Title: TCOF1 Treacle protein, Homo sapiens (entries 1 to 249 of 1245)

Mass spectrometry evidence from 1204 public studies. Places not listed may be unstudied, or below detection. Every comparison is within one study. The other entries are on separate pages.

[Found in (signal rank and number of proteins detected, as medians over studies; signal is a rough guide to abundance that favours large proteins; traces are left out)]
- 1BR3-hTERT cells	rank 54 of 7400 (1 study)
- CHME3 cells	rank 43 of 3800 (1 study)
- MCF7 and T47D cells	rank 65 of 7400 (1 study)
- cultured breast cell line	rank 63 of 6900 (1 study)
- SNU-C5 cells (Homo sapiens with Escherichia coli)	rank 74 of 9100 (1 study)
- SNU-C5 cells	rank 71 of 8000 (1 study)
- mammary xenograft tumor (Homo sapiens with Mus musculus)	rank 76 of 8100 (1 study)
- embryoid bodies	rank 79 of 7200 (1 study)
- KM12L4a cells	rank 71 of 5600 (1 study)
- LM2 cells	rank 94 of 7400 (1 study)
- GSC456 glioblastoma stem cells	rank 98 of 7000 (1 study)
- testis	rank 90 of 5700 (1 study)
- iPSC-derived neuronal cells	rank 100 of 7600 (1 study)
- tumor	rank 100 of 6200 (1 study)
- HaCaT cells (Homo sapiens with Human alphaherpesvirus 1)	rank 100 of 5800 (1 study)
- K029A cells	rank 110 of 6600 (1 study)
- iPSC-derived neural cells	rank 140 of 8300 (1 study)
- A549 cells (Homo sapiens with Simian adenovirus Y25 with Severe acute respiratory syndrome coronavirus 2)	rank 140 of 6400 (1 study)
- ovarian clear cell carcinoma cells	rank 140 of 6100 (1 study)
- NCI-H929 cells	rank 170 of 8500 (1 study)
- NALM-6 cells	rank 170 of 8100 (1 study)
- 293T cells (Homo sapiens with Severe acute respiratory syndrome coronavirus 2)	rank 160 of 7600 (1 study)
- cancer cell lines	rank 170 of 6900 (2 studies, 150 to 190)
- giant cell tumor of bone cells	rank 180 of 7000 (1 study)
- T2 cells	rank 150 of 4700 (1 study)
- MCF7-TR cells	rank 79 of 1300 (1 study)
- Huh7 cells (Homo sapiens with Severe acute respiratory syndrome coronavirus 2)	rank 180 of 5900 (2 studies, 150 to 210)
- D283 Med cells	rank 230 of 9600 (1 study)
- JJN-3 cells	rank 220 of 8400 (1 study)
- SK-N-SH cells (Homo sapiens with Severe acute respiratory syndrome coronavirus 2)	rank 170 of 4600 (1 study)
- HFFF2 cells (Homo sapiens with Human betaherpesvirus 5)	rank 210 of 6800 (1 study)
- osteosarcoma cells	rank 220 of 7100 (1 study)
- fibroblasts (Homo sapiens with Murine respirovirus)	rank 220 of 7300 (1 study)
- pericytes (Homo sapiens with Severe acute respiratory syndrome coronavirus 2)	rank 210 of 6500 (1 study)
- NCI-H1568 cells	rank 230 of 7200 (1 study)
- GP2d cells	rank 210 of 6200 (1 study)
- OKF6/TERT1 cells	rank 170 of 4100 (1 study)
- HK-2 cells (Homo sapiens with Severe acute respiratory syndrome coronavirus 2)	rank 190 of 4300 (1 study)
- iPSC-derived retinal pigment epithelium	rank 250 of 7600 (1 study)
- pericytes (Homo sapiens with Human immunodeficiency virus 1 with Severe acute respiratory syndrome coronavirus 2)	rank 230 of 6500 (1 study)
- MDA-MB-435 cells	rank 130 of 2000 (1 study)
- N/TERT-1 keratinocytes	rank 250 of 6900 (1 study)
- 1321N1 cells	rank 320 of 11000 (1 study)
- MDA-MB-231-LM2 cells	rank 230 of 5600 (1 study)
- RC-K8 cells	rank 280 of 7800 (1 study)
- embryonic stem cells	rank 260 of 7100 (6 studies, 70 to 1300)
- OCI-Ly1 cells	rank 290 of 7900 (1 study)
- LNCaP-abl cells	rank 140 of 1900 (1 study)
- AC16 cells (Homo sapiens with Severe acute respiratory syndrome coronavirus 2)	rank 210 of 4400 (1 study)
- SF188 cells	rank 170 of 2800 (1 study)
- pancreatic neuroendocrine neoplasm	rank 280 of 7000 (1 study)
- RMG-1 cells	rank 170 of 2500 (1 study)
- Huh7 cells (Homo sapiens with MERS coronavirus)	rank 280 of 6900 (1 study)
- stem cell-derived cerebral organoids	rank 250 of 5600 (1 study)
- HLE-B3 cells	rank 230 of 4600 (1 study)
- peripheral blood mononuclear cells	rank 280 of 5900 (5 studies, 170 to 1900)
- SW1990 cells	rank 310 of 7000 (1 study)
- SW480 and SW620 cells	rank 230 of 3700 (1 study)
- naive pluripotent stem cells	rank 250 of 4300 (1 study)
- pleura	rank 280 of 5500 (1 study)
- fibroblasts (Homo sapiens with Human betaherpesvirus 5)	rank 320 of 6900 (1 study)
- BT-20 cells	rank 350 of 8100 (1 study)
- HFFF2 cells	rank 320 of 6700 (1 study)
- mammary epithelial and breast cancer cell lines	rank 260 of 4300 (1 study)
- SK-MEL-28 cells	rank 330 of 7000 (2 studies, 250 to 410)
- KBM-7 cells	rank 350 of 7500 (1 study)
- mesangial cells	rank 330 of 6800 (1 study)
- TEX cells	rank 330 of 6800 (1 study)
- BeWo b30 cells	rank 260 of 4000 (1 study)
- Ewing sarcoma xenograft tumors (Homo sapiens with Mus musculus)	rank 300 of 5600 (1 study)
- MOLT-4 cells	rank 310 of 5600 (2 studies, 300 to 320)
- Caco-2 cells (Homo sapiens with Severe acute respiratory syndrome coronavirus 2)	rank 300 of 5100 (4 studies, 130 to 540)
- low-grade serous ovarian carcinoma cell lines	rank 310 of 5500 (1 study)
- HFFF-TERT fibroblasts (Homo sapiens with Human betaherpesvirus 5)	rank 360 of 7000 (2 studies, 240 to 470)
- gastric cancer cell lines	rank 370 of 7500 (1 study)
- ABC-1 cells	rank 260 of 3300 (1 study)
- MRC-5 cells (Homo sapiens with Simian adenovirus Y25 with Severe acute respiratory syndrome coronavirus 2)	rank 350 of 5900 (1 study)
- U1 cells (Homo sapiens with Human immunodeficiency virus 1)	rank 370 of 6400 (1 study)
- PLB-985 cells	rank 360 of 5900 (1 study)
- RS4;11 cells	rank 360 of 5800 (1 study)
- 293T cells	rank 350 of 5400 (2 studies, 160 to 530)
- Flp-In T-REx 293 cells	rank 440 of 8300 (1 study)
- SiHa cells (Homo sapiens with Human papillomavirus type 16)	rank 310 of 3900 (1 study)
- NCM460 cells	rank 180 of 1300 (1 study)
- stem cell-derived islets	rank 340 of 4700 (1 study)
- SQ20B cells	rank 280 of 3200 (1 study)
- SIG-M5 cells	rank 380 of 5800 (1 study)
- KM12 cells	rank 380 of 5500 (2 studies, 61 to 690)
- SK-BR-3 cells	rank 380 of 5600 (3 studies, 110 to 1600)
- Huh7 cells (Homo sapiens with SARS coronavirus)	rank 410 of 6500 (1 study)
- Panc 10.05 cells	rank 380 of 5500 (1 study)
- RD cells (Homo sapiens with Enterovirus A71)	rank 270 of 2600 (1 study)
- MEL202 R625G-DEG cells	rank 470 of 7900 (1 study)
- foreskin fibroblasts	rank 460 of 7200 (1 study)
- fibroblasts	rank 470 of 7300 (3 studies, 230 to 880)
- AMO-1 cells	rank 340 of 3900 (2 studies, 140 to 540)
- SW480 cells	rank 440 of 6500 (7 studies, 160 to 1600)
- SK-MEL-2 cells	rank 440 of 6600 (1 study)
- Expi293F cells	rank 320 of 3400 (1 study)
- lymphoblastoid cells	rank 330 of 3600 (2 studies, 200 to 460)
- Flp-In 293 cells	rank 490 of 7700 (1 study)
- pericytes	rank 480 of 6500 (1 study)
- LNCaP AI cells	rank 490 of 6700 (1 study)
- BT-549 cells	rank 460 of 5900 (4 studies, 210 to 1400)
- HFFF-TERT fibroblasts	rank 500 of 6900 (2 studies, 190 to 810)
- CD4+CCR6+ T cells	rank 430 of 5000 (1 study)
- pancreatic cancer cells	rank 480 of 6300 (3 studies, 180 to 620)
- Burkitt lymphoma tumor	rank 420 of 4900 (1 study)
- THP-1 macrophages (Homo sapiens with Vaccinia virus)	rank 520 of 7200 (1 study)
- SD-1 cells	rank 460 of 5700 (1 study)
- PSN1 cells	rank 580 of 8900 (1 study)
- UT-7 cells	rank 480 of 5900 (1 study)
- HFFF-TERT fibroblasts (Homo sapiens with Vaccinia virus)	rank 520 of 6900 (2 studies, 210 to 830)
- HAP1 cells	rank 530 of 7100 (11 studies, middle half 300 to 1000)
- A549-hACE2 cells (Homo sapiens with Severe acute respiratory syndrome coronavirus 2)	rank 520 of 6700 (1 study)
- A549-hACE2 cells	rank 520 of 6700 (1 study)
- RKO cells	rank 460 of 5200 (9 studies, middle half 310 to 690)
- SK-N-SH cells	rank 370 of 3300 (1 study)
- SKM-1 cells	rank 500 of 6000 (1 study)
- 451Lu cells	rank 410 of 4000 (1 study)
- LS180 cells	rank 680 of 11000 (1 study)
- HEK293T cells	rank 460 of 4900 (49 studies, middle half 240 to 760)
- kidney cortex	rank 200 of 960 (1 study)
- A431/CCKBR cells	rank 390 of 3500 (1 study)
- Calu-3 cells	rank 570 of 7400 (2 studies, 180 to 960)
- CD34+ hematopoietic stem/progenitor cells	rank 560 of 7000 (1 study)
- B cells	rank 450 of 4400 (2 studies, 28 to 870)
- kidney tubular epithelial cells	rank 650 of 9200 (1 study)
- Hep3B2.1-7 cells	rank 550 of 6600 (1 study)
- JSQ-3 cells	rank 390 of 3300 (1 study)
- ME-1 cells	rank 520 of 5800 (1 study)
- A549 cells (Homo sapiens with Human adenovirus C serotype 5)	rank 520 of 5600 (1 study)
- bone marrow mesenchymal stem cells	rank 590 of 7100 (1 study)
- A549-ACE2 cells	rank 530 of 5700 (3 studies, 110 to 1400)
- U937 cells	rank 540 of 5800 (5 studies, 110 to 1500)
- fibroblasts (Homo sapiens with human cytomegalovirus)	rank 570 of 6600 (1 study)
- synovial membrane	rank 590 of 7000 (1 study)
- A549-ACE2 cells (Homo sapiens with Severe acute respiratory syndrome coronavirus 2)	rank 530 of 5700 (3 studies, 110 to 1300)
- valve interstitial cells	rank 620 of 7600 (1 study)
- SK-N-SH cells (Homo sapiens with Japanese encephalitis virus)	rank 410 of 3200 (1 study)
- SEM cells	rank 650 of 8100 (1 study)
- HEK293T cells (Homo sapiens with Severe acute respiratory syndrome coronavirus 2)	rank 530 of 5200 (1 study)
- Caco-2 cells	rank 530 of 5200 (5 studies, 230 to 1500)
- SNU-423 cells	rank 600 of 6600 (1 study)
- EOL-1 cells	rank 560 of 5900 (1 study)
- SK-N-SH cells (Homo sapiens with West Nile virus)	rank 420 of 3200 (1 study)
- NCI-H23 cells	rank 550 of 5400 (2 studies, 500 to 600)
- HEK293A cells	rank 500 of 4400 (1 study)
- Calu-3 cells (Homo sapiens with Severe acute respiratory syndrome coronavirus 2)	rank 650 of 7400 (4 studies, 120 to 2300)
- HEK293 cells	rank 560 of 5400 (53 studies, middle half 340 to 790)
- melanoma	rank 650 of 7300 (3 studies, 520 to 2800)
- Kasumi-1 cells	rank 540 of 5000 (2 studies, 300 to 780)
- prostate cancer cells	rank 640 of 7100 (3 studies, 290 to 940)
- neural stem cells	rank 700 of 8400 (2 studies, 480 to 920)
- HCCLM3 cells	rank 590 of 5800 (1 study)
- SKOV3-IP1 cells	rank 610 of 6300 (1 study)
- C-28/I2 cells	rank 480 of 3800 (1 study)
- OCI-AML2 cells	rank 600 of 6100 (1 study)
- HCT-15 cells	rank 600 of 5900 (2 studies, 500 to 700)
- cultured cancer cells	rank 720 of 8300 (1 study)
- TIG-3 cells	rank 640 of 6700 (1 study)
- soleus muscle	rank 600 of 5800 (1 study)
- HEK293 Flp-In cells	rank 730 of 8400 (1 study)
- DKFZ-BT40 cells	rank 600 of 5600 (1 study)
- urothelial tumoroids	rank 490 of 3800 (1 study)
- MCF10A cells	rank 470 of 3400 (11 studies, middle half 350 to 740)
- WM239A cells	rank 680 of 7200 (1 study)
- retinal pigment epithelium	rank 680 of 7100 (1 study)
- BPH1 cells	rank 320 of 1600 (1 study)
- HMC3 cells	rank 730 of 8100 (2 studies, 530 to 940)
- spleen	rank 470 of 3200 (1 study)
- HPNE cells	rank 580 of 4900 (1 study)
- SU.86.86 cells	rank 740 of 7900 (1 study)
- midbrain organoids	rank 660 of 6300 (1 study)
- A673 cells	rank 650 of 5900 (2 studies, 570 to 720)
- SUM159PT cells	rank 630 of 5600 (6 studies, 150 to 1700)
- EA.hy926 cells	rank 750 of 7900 (2 studies, 560 to 950)
- pancreatic islets	rank 580 of 4700 (3 studies, 470 to 3300)
- MM6 cells	rank 650 of 5900 (1 study)
- osteoblasts	rank 720 of 7100 (1 study)
- umbilical cord blood	rank 400 of 2200 (1 study)
- trophectoderm-like cells	rank 800 of 8600 (1 study)
- KCNR cells	rank 800 of 8700 (1 study)
- KMS-34 cells	rank 590 of 4700 (1 study)
- PL-21 cells	rank 650 of 5700 (1 study)
- CuFi-5 cells	rank 520 of 3700 (1 study)
- NT2 cells	rank 680 of 6100 (2 studies, 550 to 800)
- SK-MEL-147 cells	rank 790 of 8000 (1 study)
- iPSC-derived cardiac cells	rank 740 of 6800 (1 study)
- skin tumor	rank 720 of 6500 (1 study)
- ML-2 cells	rank 680 of 5800 (1 study)
- NLF cells	rank 540 of 3600 (1 study)
- H1792 cells	rank 490 of 2900 (1 study)
- OVCAR-3 cells	rank 780 of 7300 (3 studies, 670 to 1100)
- bone marrow plasma cells	rank 640 of 4900 (2 studies, 160 to 1100)
- HEL92.1.7 cells	rank 700 of 5800 (1 study)
- MD55A3 cells	rank 800 of 7700 (1 study)
- 2102Ep cells	rank 520 of 3200 (1 study)
- JeKo-1 cells	rank 680 of 5500 (1 study)
- KYSE-270 cells	rank 840 of 8300 (1 study)
- MAST109 cells	rank 870 of 8700 (1 study)
- HaCaT cells	rank 530 of 3200 (8 studies, middle half 510 to 680)
- CD4+ T cells	rank 680 of 5200 (4 studies, 440 to 1300)
- mesenchymal stem cells	rank 780 of 6900 (2 studies, 300 to 1300)
- hESC-derived organoids	rank 810 of 7200 (1 study)
- DKFZ-BT66 cells	rank 720 of 5700 (1 study)
- Huh7 xenograft tumor (Homo sapiens with Mus musculus)	rank 640 of 4400 (1 study)
- A375 cells	rank 730 of 5800 (15 studies, middle half 640 to 860)
- bladder cancer cell lines	rank 680 of 4900 (1 study)
- dermal microvascular endothelial cells	rank 800 of 6700 (2 studies, 390 to 1200)
- K562 cells	rank 760 of 6000 (22 studies, middle half 530 to 1100)
- chronic lymphocytic leukemia cells	rank 620 of 4000 (2 studies, 440 to 800)
- LP-1 cells	rank 880 of 8100 (1 study)
- Merkel cell carcinoma xenograft tumor (Homo sapiens with Mus musculus)	rank 1000 of 11000 (1 study)
- induced pluripotent stem cells	rank 840 of 7200 (19 studies, middle half 630 to 1300)
- LS1034 cells	rank 880 of 7900 (1 study)
- SH-SY5Y cells	rank 850 of 7100 (16 studies, middle half 480 to 990)
- memory T cells	rank 760 of 5500 (1 study)
- DLD-1 cells	rank 630 of 3800 (9 studies, middle half 600 to 950)
- intermediate monocytes	rank 660 of 4100 (1 study)
- pluripotent stem cells	rank 770 of 5600 (1 study)
- luminal progenitor cells	rank 780 of 5800 (1 study)
- H9 embryonic stem cells	rank 690 of 4600 (1 study)
- OCI-AML5 cells	rank 790 of 5900 (1 study)
- Mono-Mac-6 cells	rank 800 of 6000 (1 study)
- NB1 cells	rank 950 of 8300 (2 studies, 340 to 1500)
- VCaP cells	rank 820 of 6300 (2 studies, 680 to 960)
- T-REx-293 cells	rank 870 of 7100 (2 studies, 650 to 1100)
- H460 cells	rank 720 of 4800 (2 studies, 540 to 890)
- RH36 cells	rank 680 of 4300 (1 study)
- PNT1A cells	rank 770 of 5300 (1 study)
- naive T cells	rank 780 of 5400 (1 study)
- HT-1080 cells	rank 760 of 5000 (5 studies, 600 to 2100)
- iPSC-derived astrocytes (Homo sapiens with JC polyomavirus)	rank 930 of 7600 (1 study)
- pancreatic cancer cell lines	rank 640 of 3500 (1 study)
- breast cell lines	rank 530 of 2300 (1 study)
- MDA-MB-436 cells	rank 440 of 1600 (1 study)
- neural progenitor cells	rank 830 of 5700 (5 studies, 770 to 1300)
- BLM cells	rank 960 of 7700 (1 study)
- A375R cells	rank 830 of 5600 (1 study)
- induced hepatocytes	rank 840 of 5900 (1 study)
- pancreatic tumor	rank 1000 of 8200 (2 studies, 880 to 1100)
- Mast97 cells	rank 1000 of 8700 (1 study)
- A549 cells	rank 870 of 6200 (29 studies, middle half 450 to 1400)
- NCI-H1975 cells	rank 820 of 5500 (2 studies, 620 to 1000)
- lymphoma cell lines	rank 1100 of 9100 (1 study)
- SK-N-BE(2) cells (Homo sapiens with Human alphaherpesvirus 3)	rank 840 of 5600 (1 study)
- iPSC-derived cardioids	rank 760 of 4600 (1 study)
- QBI-293 cells	rank 940 of 7000 (1 study)